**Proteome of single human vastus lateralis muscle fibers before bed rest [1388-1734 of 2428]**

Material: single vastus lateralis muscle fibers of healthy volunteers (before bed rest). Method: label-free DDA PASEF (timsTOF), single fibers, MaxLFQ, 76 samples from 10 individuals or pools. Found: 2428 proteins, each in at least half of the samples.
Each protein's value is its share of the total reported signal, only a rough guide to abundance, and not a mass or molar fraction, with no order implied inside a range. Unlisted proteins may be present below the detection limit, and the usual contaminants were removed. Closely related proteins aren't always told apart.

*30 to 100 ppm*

| gene name | protein id | protein name |
| --- | --- | --- |
| A1BG | P04217 | Alpha-1B-glycoprotein |
| ABHD14B | Q96IU4 | Putative protein-lysine deacylase ABHD14B |
| ACSF2 | Q96CM8 | Medium-chain acyl-CoA ligase ACSF2, mitochondrial |
| ADH1B | P00325 | All-trans-retinol dehydrogenase [NAD(+)] ADH1B |
| AGPS | O00116 | Alkyldihydroxyacetonephosphate synthase, peroxisomal |
| AHCYL1 | O43865 | S-adenosylhomocysteine hydrolase-like protein 1 |
| AKAP1 | Q92667 | A-kinase anchor protein 1, mitochondrial |
| AKR7A2 | O43488 | Aflatoxin B1 aldehyde reductase member 2 |
| ANK2 | Q01484 | Ankyrin-2 |
| ANXA1 | P04083 | Annexin A1 |
| AP1B1 | Q10567 | AP-1 complex subunit beta-1 |
| APPL1 | Q9UKG1 | DCC-interacting protein 13-alpha |
| ASL | P04424 | Argininosuccinate lyase |
| ATP6V1E1 | P36543 | V-type proton ATPase subunit E 1 |
| ATXN2L | Q8WWM7 | Ataxin-2-like protein |
| BNIP3 | Q12983 | BCL2/adenovirus E1B 19 kDa protein-interacting protein 3 |
| BTF3 | P20290 | Transcription factor BTF3 |
| BZW1 | Q7L1Q6 | eIF5-mimic protein 2 |
| C4B | P0C0L5 | Complement C4-B |
| CALD1 | Q05682 | Caldesmon |
| CBR1 | P16152 | Carbonyl reductase [NADPH] 1 |
| CCT6A | P40227 | T-complex protein 1 subunit zeta |
| CD38 | P28907 | ADP-ribosyl cyclase/cyclic ADP-ribose hydrolase 1 |
| CDC42EP1 | Q00587 | Cdc42 effector protein 1 |
| CDK5RAP2 | Q96SN8 | CDK5 regulatory subunit-associated protein 2 |
| CEP131 | Q9UPN4 | Centrosomal protein of 131 kDa |
| CFL1 | P23528 | Cofilin-1 |
| CHD4 | Q14839 | Chromodomain-helicase-DNA-binding protein 4 |
| CHMP4B | Q9H444 | Charged multivesicular body protein 4b |
| CISD2 | Q8N5K1 | CDGSH iron-sulfur domain-containing protein 2 |
| CLNS1A | P54105 | Methylosome subunit pICln |
| CLTB | P09497 | Clathrin light chain B |
| CNN3 | Q15417 | Calponin-3 |
| COA4 | Q9NYJ1 | Cytochrome c oxidase assembly factor 4 homolog, mitochondrial |
| COL1A2 | P08123 | Collagen alpha-2(I) chain |
| COL6A1 | P12109 | Collagen alpha-1(VI) chain |
| COMT | P21964 | Catechol O-methyltransferase |
| COPS6 | Q7L5N1 | COP9 signalosome complex subunit 6 |
| CRYBG1 | Q9Y4K1 | Beta/gamma crystallin domain-containing protein 1 |
| CTNND1 | O60716 | Catenin delta-1 |
| CUL1 | Q13616 | Cullin-1 |
| CUL7 | Q14999 | Cullin-7 |
| CUTC | Q9NTM9 | Copper homeostasis protein cutC homolog |
| CYB5A | P00167 | Cytochrome b5 |
| DCAF6 | Q58WW2 | DDB1- and CUL4-associated factor 6 |
| DDAH1 | O94760 | N(G),N(G)-dimethylarginine dimethylaminohydrolase 1 |
| DDOST | P39656 | Dolichyl-diphosphooligosaccharide--protein glycosyltransferase 48 kDa subunit |
| DFFA | O00273 | DNA fragmentation factor subunit alpha |
| DHX38 | Q92620 | Pre-mRNA-splicing factor ATP-dependent RNA helicase PRP16 |
| DNAJA3 | Q96EY1 | DnaJ homolog subfamily A member 3, mitochondrial |
| DNAJC13 | O75165 | DnaJ homolog subfamily C member 13 |
| DNAJC7 | Q99615 | DnaJ homolog subfamily C member 7 |
| DOCK11 | Q5JSL3 | Dedicator of cytokinesis protein 11 |
| DYNC1LI2 | O43237 | Cytoplasmic dynein 1 light intermediate chain 2 |
| EFEMP1 | Q12805 | EGF-containing fibulin-like extracellular matrix protein 1 |
| EFTUD2 | Q15029 | 116 kDa U5 small nuclear ribonucleoprotein component |
| EHBP1L1 | Q8N3D4 | EH domain-binding protein 1-like protein 1 |
| EHD2 | Q9NZN4 | EH domain-containing protein 2 |
| EIF1/EIF1B | P41567 | Eukaryotic translation initiation factor 1 |
| EIF2S3/EIF2S3B | P41091 | Eukaryotic translation initiation factor 2 subunit 3 |
| EIF4E | P06730 | Eukaryotic translation initiation factor 4E |
| ENAH | Q8N8S7 | Protein enabled homolog |
| EPB41 | P11171 | Protein 4.1 |
| EPDR1 | Q9UM22 | Mammalian ependymin-related protein 1 |
| EPM2A | O95278 | Laforin |
| EPS15L1 | Q9UBC2 | Epidermal growth factor receptor substrate 15-like 1 |
| ERP29 | P30040 | Endoplasmic reticulum resident protein 29 |
| ERP44 | Q9BS26 | Endoplasmic reticulum resident protein 44 |
| ESYT1 | Q9BSJ8 | Extended synaptotagmin-1 |
| FAM3C | Q92520 | Protein FAM3C |
| FSD2 | A1L4K1 | Fibronectin type III and SPRY domain-containing protein 2 |
| GAMT | Q14353 | Guanidinoacetate N-methyltransferase |
| GART | P22102 | Trifunctional purine biosynthetic protein adenosine-3 |
| GPHN | Q9NQX3 | Gephyrin |
| GRPEL1 | Q9HAV7 | GrpE protein homolog 1, mitochondrial |
| GSTT1 | P30711 | Glutathione S-transferase theta-1 |
| HDLBP | Q00341 | Vigilin |
| HLA-A | P04439 | HLA class I histocompatibility antigen, A alpha chain |
| HNRNPR | O43390 | Heterogeneous nuclear ribonucleoprotein R |
| HOMER1 | Q86YM7 | Homer protein homolog 1 |
| HOOK3 | Q86VS8 | Protein Hook homolog 3 |
| IQGAP2 | Q13576 | Ras GTPase-activating-like protein IQGAP2 |
| ISOC2 | Q96AB3 | Isochorismatase domain-containing protein 2 |
| ITGA7 | Q13683 | Integrin alpha-7 |
| ITIH1 | P19827 | Inter-alpha-trypsin inhibitor heavy chain H1 |
| KIF4A | O95239 | Chromosome-associated kinesin KIF4A |
| LMAN2 | Q12907 | Vesicular integral-membrane protein VIP36 |
| LRRC2 | Q9BYS8 | Leucine-rich repeat-containing protein 2 |
| LRRC8A | Q8IWT6 | Volume-regulated anion channel subunit LRRC8A |
| LUM | P51884 | Lumican |
| MALSU1 | Q96EH3 | Mitochondrial assembly of ribosomal large subunit protein 1 |
| MAPK1 | P28482 | Mitogen-activated protein kinase 1 |
| MAPK14 | Q16539 | Mitogen-activated protein kinase 14 |
| MCCC2 | Q9HCC0 | Methylcrotonoyl-CoA carboxylase beta chain, mitochondrial |
| MCU | Q8NE86 | Calcium uniporter protein, mitochondrial |
| MRPL30 | Q8TCC3 | Large ribosomal subunit protein uL30m |
| MRPL46 | Q9H2W6 | Large ribosomal subunit protein mL46 |
| MSI2 | Q96DH6 | RNA-binding protein Musashi homolog 2 |
| MTCL2 | O94964 | Microtubule cross-linking factor 2 |
| MYO1E | Q12965 | Unconventional myosin-Ie |
| NAT10 | Q9H0A0 | RNA cytidine acetyltransferase |
| NAXD | Q8IW45 | ATP-dependent (S)-NAD(P)H-hydrate dehydratase |
| NDUFA1 | O15239 | NADH dehydrogenase [ubiquinone] 1 alpha subcomplex subunit 1 |
| NF1 | P21359 | Neurofibromin |
| NOP14 | P78316 | Nucleolar protein 14 |
| NPLOC4 | Q8TAT6 | Nuclear protein localization protein 4 homolog |
| NUP205 | Q92621 | Nuclear pore complex protein Nup205 |
| OMA1 | Q96E52 | Metalloendopeptidase OMA1, mitochondrial |
| P4HA1 | P13674 | Prolyl 4-hydroxylase subunit alpha-1 |
| PAK2 | Q13177 | Serine/threonine-protein kinase PAK 2 |
| PALLD | Q8WX93 | Palladin |
| PARP1 | P09874 | Poly [ADP-ribose] polymerase 1 |
| PDK2 | Q15119 | [Pyruvate dehydrogenase (acetyl-transferring)] kinase isozyme 2, mitochondrial |
| PDP1 | Q9P0J1 | [Pyruvate dehydrogenase [acetyl-transferring]]-phosphatase 1, mitochondrial |
| PFDN6 | O15212 | Prefoldin subunit 6 |
| PGAM1 | P18669 | Phosphoglycerate mutase 1 |
| PLCD1 | P51178 | 1-phosphatidylinositol 4,5-bisphosphate phosphodiesterase delta-1 |
| PLS3 | P13797 | Plastin-3 |
| PMPCB | O75439 | Mitochondrial-processing peptidase subunit beta |
| PNPT1 | Q8TCS8 | Polyribonucleotide nucleotidyltransferase 1, mitochondrial |
| POLR2B | P30876 | DNA-directed RNA polymerase II subunit RPB2 |
| PPA1 | Q15181 | Inorganic pyrophosphatase |
| PPA2 | Q9H2U2 | Inorganic pyrophosphatase 2, mitochondrial |
| PPFIA1 | Q13136 | Liprin-alpha-1 |
| PRKAA2 | P54646 | 5'-AMP-activated protein kinase catalytic subunit alpha-2 |
| PRKAG1 | P54619 | 5'-AMP-activated protein kinase subunit gamma-1 |
| PSMB3 | P49720 | Proteasome subunit beta type-3 |
| PSMD14 | O00487 | 26S proteasome non-ATPase regulatory subunit 14 |
| PTGR1 | Q14914 | Prostaglandin reductase 1 |
| PTGR2 | Q8N8N7 | Prostaglandin reductase 2 |
| PURA | Q00577 | Transcriptional activator protein Pur-alpha |
| RBM39 | Q14498 | RNA-binding protein 39 |
| RBMX | P38159 | RNA-binding motif protein, X chromosome |
| RDH13 | Q8NBN7 | Retinol dehydrogenase 13 |
| RNH1 | P13489 | Ribonuclease inhibitor |
| RPA1 | P27694 | Replication protein A 70 kDa DNA-binding subunit |
| RPL19 | P84098 | Large ribosomal subunit protein eL19 |
| RPL21 | P46778 | Large ribosomal subunit protein eL21 |
| RPL26 | P61254 | Large ribosomal subunit protein uL24 |
| RPL28 | P46779 | Large ribosomal subunit protein eL28 |
| RPN2 | P04844 | Dolichyl-diphosphooligosaccharide--protein glycosyltransferase subunit 2 |
| RPS19 | P39019 | Small ribosomal subunit protein eS19 |
| RPS27L | Q71UM5 | Ribosomal protein eS27-like |
| RPS28 | P62857 | Small ribosomal subunit protein eS28 |
| RRP7A | Q9Y3A4 | Ribosomal RNA-processing protein 7 homolog A |
| S100A13 | Q99584 | Protein S100-A13 |
| SARS2 | Q9NP81 | Serine--tRNA ligase, mitochondrial |
| SCRIB | Q14160 | Protein scribble homolog |
| SEC63 | Q9UGP8 | Translocation protein SEC63 homolog |
| SELENOW | P63302 | Selenoprotein W |
| SERPINB1 | P30740 | Leukocyte elastase inhibitor |
| SERPING1 | P05155 | Plasma protease C1 inhibitor |
| SET | Q01105 | Protein SET |
| SH3BGRL3 | Q9H299 | SH3 domain-binding glutamic acid-rich-like protein 3 |
| SH3PXD2B | A1X283 | SH3 and PX domain-containing protein 2B |
| SIN3A | Q96ST3 | Paired amphipathic helix protein Sin3a |
| SIRT5 | Q9NXA8 | NAD-dependent protein deacylase sirtuin-5, mitochondrial |
| SKP1 | P63208 | S-phase kinase-associated protein 1 |
| SLC16A3 | O15427 | Monocarboxylate transporter 4 |
| SLK | Q9H2G2 | STE20-like serine/threonine-protein kinase |
| SRRM2 | Q9UQ35 | Serine/arginine repetitive matrix protein 2 |
| SRSF3 | P84103 | Serine/arginine-rich splicing factor 3 |
| SRSF7 | Q16629 | Serine/arginine-rich splicing factor 7 |
| SSR4 | P51571 | Translocon-associated protein subunit delta |
| STAC3 | Q96MF2 | SH3 and cysteine-rich domain-containing protein 3 |
| STX4 | Q12846 | Syntaxin-4 |
| SURF4 | O15260 | Surfeit locus protein 4 |
| SYNJ2BP | P57105 | Synaptojanin-2-binding protein |
| TFIP11 | Q9UBB9 | Tuftelin-interacting protein 11 |
| TGM2 | P21980 | Protein-glutamine gamma-glutamyltransferase 2 |
| TGOLN2 | O43493 | Trans-Golgi network integral membrane protein 2 |
| TJP1 | Q07157 | Tight junction protein 1 |
| TM9SF4 | Q92544 | Transmembrane 9 superfamily member 4 |
| TMEM70 | Q9BUB7 | Transmembrane protein 70, mitochondrial |
| TNPO1 | Q92973 | Transportin-1 |
| TOM1 | O60784 | Target of Myb1 membrane trafficking protein |
| TOR1B | O14657 | Torsin-1B |
| TP53BP1 | Q12888 | TP53-binding protein 1 |
| TRA2B | P62995 | Transformer-2 protein homolog beta |
| TRIM28 | Q13263 | Transcription intermediary factor 1-beta |
| TSFM | P43897 | Elongation factor Ts, mitochondrial |
| TSR1 | Q2NL82 | Pre-rRNA-processing protein TSR1 homolog |
| TUBA8 | Q9NY65 | Tubulin alpha-8 chain |
| UBE2O | Q9C0C9 | (E3-independent) E2 ubiquitin-conjugating enzyme |
| UCHL1 | P09936 | Ubiquitin carboxyl-terminal hydrolase isozyme L1 |
| UPF2 | Q9HAU5 | Regulator of nonsense transcripts 2 |
| UQCRH | P07919 | Cytochrome b-c1 complex subunit 6, mitochondrial |
| USP13 | Q92995 | Ubiquitin carboxyl-terminal hydrolase 13 |
| VAMP7 | P51809 | Vesicle-associated membrane protein 7 |
| VASP | P50552 | Vasodilator-stimulated phosphoprotein |
| VBP1 | P61758 | Prefoldin subunit 3 |
| XPO4 | Q9C0E2 | Exportin-4 |
| XPO5 | Q9HAV4 | Exportin-5 |
| XPO7 | Q9UIA9 | Exportin-7 |
| YARS1 | P54577 | Tyrosine--tRNA ligase, cytoplasmic |

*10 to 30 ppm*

| gene | accession | protein |
| --- | --- | --- |
| A2ML1 | A8K2U0 | Alpha-2-macroglobulin-like protein 1 |
| ABCF3 | Q9NUQ8 | ATP-binding cassette sub-family F member 3 |
| ACP1 | P24666 | Low molecular weight phosphotyrosine protein phosphatase |
| ADD3 | Q9UEY8 | Gamma-adducin |
| AKR1A1 | P14550 | Aldo-keto reductase family 1 member A1 |
| AKR1C3 | P42330 | Aldo-keto reductase family 1 member C3 |
| AP3B1 | O00203 | AP-3 complex subunit beta-1 |
| ARCN1 | P48444 | Coatomer subunit delta |
| ARMT1 | Q9H993 | Damage-control phosphatase ARMT1 |
| ARPC2 | O15144 | Actin-related protein 2/3 complex subunit 2 |
| ASAH1 | Q13510 | Acid ceramidase |
| BMS1 | Q14692 | Ribosome biogenesis protein BMS1 homolog |
| BOD1L1 | Q8NFC6 | Biorientation of chromosomes in cell division protein 1-like 1 |
| BPTF | Q12830 | Nucleosome-remodeling factor subunit BPTF |
| BZW2 | Q9Y6E2 | eIF5-mimic protein 1 |
| C4orf54 | D6RIA3 | Uncharacterized protein C4orf54 |
| CAPZA1 | P52907 | F-actin-capping protein subunit alpha-1 |
| CBL | P22681 | E3 ubiquitin-protein ligase CBL |
| CDC23 | Q9UJX2 | Cell division cycle protein 23 homolog |
| CFDP1 | Q9UEE9 | Craniofacial development protein 1 |
| CLCC1 | Q96S66 | Chloride channel CLIC-like protein 1 |
| CLIC5 | Q9NZA1 | Chloride intracellular channel protein 5 |
| CLPB | Q9H078 | Mitochondrial disaggregase |
| CLPX | O76031 | ATP-dependent clpX-like chaperone, mitochondrial |
| CNTLN | Q9NXG0 | Centlein |
| COA3 | Q9Y2R0 | Cytochrome c oxidase assembly factor 3 homolog, mitochondrial |
| COPB2 | P35606 | Coatomer subunit beta' |
| CPNE1 | Q99829 | Copine-1 |
| CTBP1 | Q13363 | C-terminal-binding protein 1 |
| CUL3 | Q13618 | Cullin-3 |
| DHCR24 | Q15392 | Delta(24)-sterol reductase |
| DMAC2L | Q99766 | ATP synthase subunit s, mitochondrial |
| DPP4 | P27487 | Dipeptidyl peptidase 4 |
| DRG2 | P55039 | Developmentally-regulated GTP-binding protein 2 |
| ECHDC3 | Q96DC8 | Enoyl-CoA hydratase domain-containing protein 3, mitochondrial |
| EDF1 | O60869 | Endothelial differentiation-related factor 1 |
| EIF4G2 | P78344 | Eukaryotic translation initiation factor 4 gamma 2 |
| EIF6 | P56537 | Eukaryotic translation initiation factor 6 |
| EMC2 | Q15006 | ER membrane protein complex subunit 2 |
| ESYT2 | A0FGR8 | Extended synaptotagmin-2 |
| ETHE1 | O95571 | Persulfide dioxygenase ETHE1, mitochondrial |
| F2 | P00734 | Prothrombin |
| FMC1/LUC7L2 | Q96HJ9 | Protein FMC1 homolog |
| FUBP1 | Q96AE4 | Far upstream element-binding protein 1 |
| FXN | Q16595 | Frataxin, mitochondrial |
| FXR2 | P51116 | RNA-binding protein FXR2 |
| GCLC | P48506 | Glutamate--cysteine ligase catalytic subunit |
| GFM1 | Q96RP9 | Elongation factor G, mitochondrial |
| GRSF1 | Q12849 | G-rich sequence factor 1 |
| GSTM3 | P21266 | Glutathione S-transferase Mu 3 |
| HAUS6 | Q7Z4H7 | HAUS augmin-like complex subunit 6 |
| HBS1L | Q9Y450 | HBS1-like protein |
| HERC4 | Q5GLZ8 | Probable E3 ubiquitin-protein ligase HERC4 |
| HIGD1A | Q9Y241 | HIG1 domain family member 1A, mitochondrial |
| HRAS | P01112 | GTPase HRas |
| HSPB8 | Q9UJY1 | Heat shock protein beta-8 |
| KIRREL1 | Q96J84 | Kin of IRRE-like protein 1 |
| KPNA1 | P52294 | Importin subunit alpha-5 |
| KRT19 | P08727 | Keratin, type I cytoskeletal 19 |
| LAMC1 | P11047 | Laminin subunit gamma-1 |
| LETM1 | O95202 | Mitochondrial proton/calcium exchanger protein |
| LTN1 | O94822 | E3 ubiquitin-protein ligase listerin |
| LYPLAL1 | Q5VWZ2 | Lysophospholipase-like protein 1 |
| MAP2K2 | P36507 | Dual specificity mitogen-activated protein kinase kinase 2 |
| MAPK12 | P53778 | Mitogen-activated protein kinase 12 |
| MAVS | Q7Z434 | Mitochondrial antiviral-signaling protein |
| MCM4 | P33991 | DNA replication licensing factor MCM4 |
| MDN1 | Q9NU22 | Midasin |
| MED17 | Q9NVC6 | Mediator of RNA polymerase II transcription subunit 17 |
| METAP1 | P53582 | Methionine aminopeptidase 1 |
| MMAB | Q96EY8 | Corrinoid adenosyltransferase MMAB |
| MME | P08473 | Neprilysin |
| MPRIP | Q6WCQ1 | Myosin phosphatase Rho-interacting protein |
| MRPL24 | Q96A35 | Large ribosomal subunit protein uL24m |
| MYH15 | Q9Y2K3 | Myosin-15 |
| NASP | P49321 | Nuclear autoantigenic sperm protein |
| NCOR1 | O75376 | Nuclear receptor corepressor 1 |
| NFS1 | Q9Y697 | Cysteine desulfurase |
| NPEPL1 | Q8NDH3 | Probable aminopeptidase NPEPL1 |
| NUCB1 | Q02818 | Nucleobindin-1 |
| ORAI1 | Q96D31 | Calcium release-activated calcium channel protein 1 |
| OXR1 | Q8N573 | Oxidation resistance protein 1 |
| PFDN1 | O60925 | Prefoldin subunit 1 |
| PKIA | P61925 | cAMP-dependent protein kinase inhibitor alpha |
| PPP3R1 | P63098 | Calcineurin subunit B type 1 |
| PPP5C | P53041 | Serine/threonine-protein phosphatase 5 |
| PPP6R3 | Q5H9R7 | Serine/threonine-protein phosphatase 6 regulatory subunit 3 |
| PRKG1 | Q13976 | cGMP-dependent protein kinase 1 |
| PRPF8 | Q6P2Q9 | Pre-mRNA-processing-splicing factor 8 |
| PSMD10 | O75832 | 26S proteasome non-ATPase regulatory subunit 10 |
| PYGL | P06737 | Glycogen phosphorylase, liver form |
| RAB14 | P61106 | Ras-related protein Rab-14 |
| RAB8B | Q92930 | Ras-related protein Rab-8B |
| RAD23A | P54725 | UV excision repair protein RAD23 homolog A |
| RANBP9 | Q96S59 | Ran-binding protein 9 |
| RAP1B/RAP1BL | P61224 | Ras-related protein Rap-1b |
| RMDN3 | Q96TC7 | Regulator of microtubule dynamics protein 3 |
| RPL10 | F8W7C6 | Ribosomal protein L10 |
| RPL11 | P62913 | Large ribosomal subunit protein uL5 |
| RPL18A | Q02543 | Large ribosomal subunit protein eL20 |
| RPL32 | P62910 | Large ribosomal subunit protein eL32 |
| RPL34 | P49207 | Large ribosomal subunit protein eL34 |
| RPS10 | P46783 | Small ribosomal subunit protein eS10 |
| RPS7 | P62081 | Small ribosomal subunit protein eS7 |
| RTN4IP1 | Q8WWV3 | NAD(P)H oxidoreductase RTN4IP1, mitochondrial |
| RUFY1 | Q96T51 | RUN and FYVE domain-containing protein 1 |
| RUVBL1 | Q9Y265 | RuvB-like 1 |
| RYR2 | Q92736 | Ryanodine receptor 2 |
| S100A16 | Q96FQ6 | Protein S100-A16 |
| SBDS | Q9Y3A5 | Ribosome maturation protein SBDS |
| SCAMP3 | O14828 | Secretory carrier-associated membrane protein 3 |
| SCO1 | O75880 | Protein SCO1 homolog, mitochondrial |
| SDHC | Q99643 | Succinate dehydrogenase cytochrome b560 subunit, mitochondrial |
| SDR39U1 | Q9NRG7 | Epimerase family protein SDR39U1 |
| SEC23IP | Q9Y6Y8 | SEC23-interacting protein |
| SEPTIN7 | Q16181 | Septin-7 |
| SFPQ | P23246 | Splicing factor, proline- and glutamine-rich |
| SFXN1 | Q9H9B4 | Sideroflexin-1 |
| SHMT2 | P34897 | Serine hydroxymethyltransferase, mitochondrial |
| SKIC8 | Q9GZS3 | Superkiller complex protein 8 |
| SLC25A20 | O43772 | Mitochondrial carnitine/acylcarnitine carrier protein |
| SMAD3 | P84022 | Mothers against decapentaplegic homolog 3 |
| SMARCA4 | P51532 | SWI/SNF-related matrix-associated actin-dependent regulator of chromatin subfamily A member 4 |
| SNTB2 | Q13425 | Beta-2-syntrophin |
| SORBS2 | O94875 | Sorbin and SH3 domain-containing protein 2 |
| SPAG9 | O60271 | C-Jun-amino-terminal kinase-interacting protein 4 |
| SQSTM1 | Q13501 | Sequestosome-1 |
| SSPN | Q14714 | Sarcospan |
| STOM | P27105 | Stomatin |
| STRN3 | Q13033 | Striatin-3 |
| STT3B | Q8TCJ2 | Dolichyl-diphosphooligosaccharide--protein glycosyltransferase subunit STT3B |
| SYNC | Q9H7C4 | Syncoilin |
| TBCA | O75347 | Tubulin-specific chaperone A |
| THAP4 | Q8WY91 | Peroxynitrite isomerase THAP4 |
| THRAP3 | Q9Y2W1 | Thyroid hormone receptor-associated protein 3 |
| TIPRL | O75663 | TIP41-like protein |
| TM9SF2 | Q99805 | Transmembrane 9 superfamily member 2 |
| TMEM38B | Q9NVV0 | Trimeric intracellular cation channel type B |
| TMX2 | Q9Y320 | Thioredoxin-related transmembrane protein 2 |
| TPP1 | O14773 | Tripeptidyl-peptidase 1 |
| UBAC1 | Q9BSL1 | Ubiquitin-associated domain-containing protein 1 |
| UBE2M | P61081 | NEDD8-conjugating enzyme Ubc12 |
| UBR1 | Q8IWV7 | E3 ubiquitin-protein ligase UBR1 |
| UQCC6 | Q69YU5 | Ubiquinol-cytochrome c reductase complex assembly factor 6 |
| USP47 | Q96K76 | Ubiquitin carboxyl-terminal hydrolase 47 |
| UTP20 | O75691 | Small subunit processome component 20 homolog |
| VCPIP1 | Q96JH7 | Deubiquitinating protein VCPIP1 |
| VWF | P04275 | von Willebrand factor |
| WASHC4 | Q2M389 | WASH complex subunit 4 |
| WASHC5 | Q12768 | WASH complex subunit 5 |
| XPO1 | O14980 | Exportin-1 |
| ZC3H7A | Q8IWR0 | Zinc finger CCCH domain-containing protein 7A |